Glycine max 60S ribosomal protein L32-1 (LOC100802667)

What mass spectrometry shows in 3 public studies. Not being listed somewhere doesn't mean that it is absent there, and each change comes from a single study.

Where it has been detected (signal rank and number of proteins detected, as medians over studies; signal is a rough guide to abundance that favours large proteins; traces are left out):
- leaf — rank 600 of 7200 (1 study)
- alternative protein food — rank 660 of 4300 (1 study)
- root — rank 760 of 5500 (1 study)